**Tpm2 – Tropomyosin beta chain in Mus musculus (entries 1 to 179 of 358)**

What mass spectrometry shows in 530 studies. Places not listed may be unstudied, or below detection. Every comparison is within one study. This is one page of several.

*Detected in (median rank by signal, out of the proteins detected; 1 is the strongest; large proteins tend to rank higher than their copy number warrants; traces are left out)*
  superior mesenteric artery	no. 3 of 2400 (1 study)
  large intestine	no. 10 of 7300 (1 study)
  stomach	no. 18 of 7700 (3 studies, 10 to 43)
  aorta	no. 12 of 2800 (6 studies, 7 to 240)
  colon	no. 16 of 3400 (11 studies, middle half 8 to 24)
  muscle-tendon junction	no. 16 of 3400 (1 study)
  diaphragm	no. 22 of 6100 (1 study)
  skeletal muscle fibers	no. 11 of 1500 (3 studies, 7 to 18)
  intestine	no. 23 of 6000 (4 studies, 7 to 430)
  skeletal muscle	no. 16 of 3000 (18 studies, middle half 13 to 34)
  soleus muscle	no. 17 of 2700 (9 studies, middle half 11 to 29)
  thoracic aorta	no. 24 of 4400 (2 studies, 17 to 31)
  gastrocnemius muscle	no. 18 of 2300 (8 studies, middle half 12 to 24)
  intestinal smooth muscle	no. 13 of 960 (1 study)
  extensor digitorum longus muscle	no. 24 of 3400 (2 studies, 21 to 28)
  tibialis anterior muscle	no. 20 of 1900 (4 studies, 3 to 30)
  circle of Willis	no. 29 of 4000 (1 study)
  plantaris muscle	no. 8 of 300 (1 study)
  quadriceps muscle	no. 26 of 3100 (3 studies, 9 to 33)
  muscle	no. 29 of 3500 (3 studies, 15 to 51)
  triceps brachii muscle	no. 28 of 2000 (1 study)
  midbrain	no. 51 of 5100 (1 study)
  pelvis	no. 56 of 6100 (1 study)
  colon (Mus musculus with Citrobacter rodentium)	no. 50 of 4700 (1 study)
  seminal vesicle	no. 18 of 560 (1 study)
  C2C12 myoblasts	no. 33 of 1700 (1 study)
  back skin	no. 48 of 3600 (1 study)
  cerebral microvessels	no. 40 of 2300 (1 study)
  cecal submucosal edema	no. 38 of 2100 (1 study)
  C2C12 myotubes	no. 52 of 3700 (4 studies, 23 to 600)
  aortic root	no. 46 of 2400 (1 study)
  granulosa cells	no. 56 of 3200 (1 study)
  small intestine	no. 71 of 5200 (3 studies, 41 to 82)
  cecum	no. 66 of 4200 (1 study)
  jejunum	no. 73 of 4500 (4 studies, 47 to 140)
  forearm bone	no. 89 of 6400 (1 study)
  flexor digitorum brevis muscle	no. 46 of 1700 (1 study)
  forepaw	no. 96 of 3500 (1 study)
  ileum	no. 67 of 1600 (3 studies, 20 to 440)
  aortic arch	no. 71 of 1700 (1 study)
  spleen T cells	no. 100 of 3300 (1 study)
  ileum (Mus musculus with Schistosoma mansoni)	no. 59 of 1100 (1 study)
  tail tendon	no. 88 of 2300 (1 study)
  rectus femoris muscle	no. 100 of 2700 (1 study)
  distal colon	no. 170 of 6000 (1 study)
  ovary	no. 230 of 7900 (1 study)
  neuroblastoma tumor	no. 240 of 8200 (2 studies, 220 to 260)
  small mesenteric artery	no. 87 of 1100 (1 study)
  tenocytes	no. 220 of 6200 (1 study)
  brown adipose tissue	no. 180 of 4300 (11 studies, middle half 150 to 1000)
  adipose tissue	no. 240 of 6500 (1 study)
  skin	no. 160 of 2700 (3 studies, 140 to 250)
  intestinal dendritic cells	no. 76 of 580 (1 study)
  kidney glomerulus	no. 300 of 8800 (1 study)
  lung fibroblasts	no. 280 of 7100 (1 study)
  sublingual gland	no. 210 of 3900 (1 study)
  forebrain	no. 300 of 7600 (1 study)
  subcutaneous white adipose tissue	no. 270 of 6100 (3 studies, 110 to 1700)
  cornea	no. 120 of 1100 (1 study)
  spleen	no. 350 of 8100 (7 studies, 170 to 1200)
  glomeruli	no. 390 of 9700 (1 study)
  cardiac outflow tract	no. 320 of 6200 (1 study)
  MC3T3 cells	no. 90 of 480 (1 study)
  skin fibroblasts	no. 310 of 5400 (1 study)
  embryonic fibroblasts	no. 340 of 6400 (21 studies, middle half 130 to 620)
  gonadal adipose tissue	no. 340 of 6400 (1 study)
  muscle stem cells	no. 340 of 5900 (2 studies, 200 to 470)
  paw skin	no. 380 of 6900 (2 studies, 200 to 550)
  intestinal crypt (Paneth cell-enriched)	no. 140 of 1000 (1 study)
  mesangial cells	no. 280 of 3500 (1 study)
  proximal colon	no. 370 of 5900 (1 study)
  primary myoblasts	no. 350 of 5000 (2 studies, 140 to 560)
  lung	no. 370 of 5400 (18 studies, middle half 300 to 680)
  NIH-3T3 cells	no. 360 of 4600 (8 studies, middle half 170 to 730)
  cardiomyocytes	no. 420 of 5500 (3 studies, 72 to 1900)
  humerus	no. 93 of 240 (1 study)
  cortical astrocytes	no. 390 of 3900 (2 studies, 140 to 650)
  peritoneal exudate cells	no. 440 of 4700 (1 study)
  femur	no. 530 of 6200 (1 study)
  abscess interface (Mus musculus with Staphylococcus aureus)	no. 360 of 2200 (1 study)
  tear fluid	no. 270 of 1100 (1 study)
  bone marrow	no. 420 of 2600 (4 studies, 84 to 530)
  middle cerebral artery	no. 270 of 1100 (1 study)
  calvaria	no. 570 of 4600 (1 study)
  cochlea	no. 310 of 1300 (1 study)
  epididymal white adipose tissue	no. 610 of 4800 (5 studies, 96 to 690)
  posterior presomitic mesoderm	no. 770 of 7400 (1 study)
  Th17 cells	no. 500 of 3100 (1 study)
  CLU177 cells	no. 600 of 4100 (1 study)
  heart	no. 590 of 3400 (28 studies, middle half 400 to 880)
  kidney cortex	no. 430 of 1800 (1 study)
  testis	no. 850 of 6600 (6 studies, 670 to 1300)
  tendon	no. 570 of 3000 (2 studies, 21 to 1100)
  C2C12 cells	no. 830 of 6100 (2 studies, 650 to 1000)
  sciatic nerve	no. 870 of 6700 (4 studies, 200 to 1000)
  cardiac endothelial cells	no. 510 of 2100 (1 study)
  intestinal crypts	no. 680 of 3800 (2 studies, 150 to 1200)
  thymus	no. 990 of 7800 (3 studies, 680 to 2000)
  submandibular gland	no. 720 of 3900 (1 study)
  E0771 cells	no. 900 of 6000 (1 study)
  brain endothelial cells	no. 650 of 3100 (3 studies, 360 to 4300)
  kidney abscess (Mus musculus with Staphylococcus aureus)	no. 550 of 2100 (1 study)
  right ventricle	no. 820 of 4600 (3 studies, 640 to 1200)
  pancreatic cancer organoids	no. 890 of 5100 (1 study)
  sperm	no. 810 of 4200 (3 studies, 640 to 2700)
  fibroblasts	no. 1000 of 6400 (2 studies, 320 to 1700)
  anterior presomitic mesoderm	no. 1100 of 7500 (1 study)
  lung neutrophils	no. 800 of 3800 (1 study)
  intestinal villus	no. 420 of 1000 (1 study)
  pancreatic islets	no. 1100 of 7200 (4 studies, 760 to 5100)
  prostate	no. 750 of 3100 (2 studies, 19 to 1500)
  pancreatic epithelial cells	no. 1000 of 5400 (1 study)
  embryo head	no. 1200 of 7400 (1 study)
  calvarial osteoblasts	no. 970 of 4800 (1 study)
  cerebrospinal fluid	no. 700 of 2500 (2 studies, 600 to 810)
  heart left ventricle	no. 770 of 2900 (5 studies, 400 to 2200)
  left ventricle	no. 980 of 4600 (5 studies, 610 to 1500)
  astrocytes	no. 1200 of 6800 (2 studies, 320 to 2200)
  striatum	no. 1200 of 5700 (5 studies, 100 to 2900)
  glomerulus	no. 1000 of 4200 (5 studies, 580 to 1300)
  somites	no. 1400 of 7500 (1 study)
  pancreatic cancer cells	no. 1400 of 7100 (1 study)
  LM3 cells	no. 1200 of 5800 (1 study)
  fetal liver HSPCs	no. 1000 of 3800 (1 study)
  kidney (Mus musculus with Mouse kidney parvovirus)	no. 760 of 2100 (1 study)
  alveolar type 2 cells	no. 1000 of 3700 (1 study)
  trachea	no. 620 of 1300 (1 study)
  kidney	no. 1300 of 5400 (20 studies, middle half 820 to 1800)
  pulmonary artery smooth muscle cells	no. 860 of 2200 (1 study)
  microglia	no. 1500 of 6100 (8 studies, middle half 980 to 2200)
  bone marrow neutrophils	no. 1200 of 3700 (2 studies, 650 to 1700)
  peritoneal mast cells	no. 1300 of 4700 (1 study)
  blood plasma	no. 600 of 960 (3 studies, 220 to 680)
  cultured microglia	no. 1700 of 7000 (1 study)
  kidney tubules	no. 1600 of 6100 (2 studies, 1300 to 1900)
  thalamus	no. 2000 of 8800 (1 study)
  colonic mucus	no. 830 of 1500 (1 study)
  heart infarct border zone	no. 1200 of 2900 (1 study)
  frontal cortex	no. 1600 of 5400 (2 studies, 1400 to 1800)
  T cells	no. 1400 of 3900 (2 studies, 420 to 2300)
  gonadal white adipose tissue	no. 730 of 1000 (1 study)
  gonadal white adipocytes	no. 2000 of 7600 (1 study)
  hypothalamus	no. 1900 of 6300 (5 studies, 1300 to 3300)
  ear dermis	no. 1000 of 2000 (1 study)
  lung tumor	no. 1700 of 5000 (2 studies, 1000 to 2300)
  dorsal root ganglion	no. 2100 of 7900 (3 studies, 81 to 2200)
  olfactory bulb	no. 1700 of 5200 (2 studies, 1200 to 2300)
  hepatocytes	no. 1800 of 5300 (4 studies, 1100 to 4700)
  pancreas	no. 2100 of 7400 (2 studies, 1300 to 2900)
  Neuro-2a cells	no. 2100 of 6900 (3 studies, 1100 to 3500)
  subcutaneous adipose tissue	no. 2000 of 6200 (2 studies, 460 to 3500)
  colon epithelial cells	no. 2200 of 6800 (3 studies, 290 to 5000)
  lineage-negative bone marrow cells	no. 1700 of 4000 (1 study)
  liver	no. 1900 of 5300 (56 studies, middle half 1100 to 2800)
  neural progenitor cells	no. 1800 of 4600 (2 studies, 1200 to 2400)
  cerebellum	no. 2100 of 6000 (7 studies, 1100 to 3400)
  cortical GFP-negative cells	no. 1900 of 4700 (1 study)
  back skin dermis	no. 1200 of 1900 (1 study)
  MEF cells	no. 2000 of 5100 (1 study)
  Pfa1 cells	no. 1800 of 4100 (1 study)
  bone marrow-derived macrophages	no. 2300 of 6400 (4 studies, 910 to 3800)
  LLC cells	no. 2100 of 5500 (1 study)
  iKras PDAC cells	no. 2100 of 5100 (1 study)
  neural retina	no. 2200 of 5300 (1 study)
  embryonic stem cells	no. 2100 of 5000 (16 studies, middle half 1800 to 3000)
  urine	no. 1400 of 2000 (1 study)
  ML-1 cells	no. 2700 of 7000 (1 study)
  hippocampal neurons	no. 2700 of 7300 (2 studies, 1900 to 3600)
  brain	no. 2500 of 6000 (24 studies, middle half 1900 to 3100)
  peripheral nerve	no. 1700 of 2900 (1 study)
  gastruloids	no. 2400 of 5500 (1 study)
  splenic red pulp macrophages	no. 2600 of 6400 (1 study)
  Pfa1 embryonic fibroblasts	no. 1700 of 2800 (1 study)
  hippocampus	no. 2500 of 5400 (20 studies, middle half 2000 to 3300)
  blastocyst	no. 2500 of 5200 (2 studies, 1200 to 3700)
  spinal cord	no. 2100 of 3500 (3 studies, 2000 to 2500)
  MH22a cells	no. 2800 of 6300 (1 study)
  cerebral cortex	no. 2900 of 6700 (8 studies, middle half 2100 to 3400)
  3T3-L1 adipocytes	no. 2000 of 3000 (1 study)